Emiliania huxleyi EMIHUDRAFT_440893 Uncharacterized protein [R1FQN2]

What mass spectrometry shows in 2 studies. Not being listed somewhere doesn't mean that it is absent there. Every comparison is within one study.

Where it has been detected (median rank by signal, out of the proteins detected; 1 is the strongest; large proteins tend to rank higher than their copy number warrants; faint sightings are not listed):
cultured cells: no. 290 of 2300 (2 studies, 140 to 430)

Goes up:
Emiliania huxleyi cultures; 100 nM HHQ vs DMSO control: 1.6-fold (n=4)
axenic Emiliania huxleyi CCMP2090 cultures; 10 ng/ml HHQ vs DMSO vehicle control: 1.8-fold (n=4)
axenic Emiliania huxleyi CCMP2090 cultures; 100 ng/ml HHQ vs DMSO vehicle control: 2.6-fold (n=4)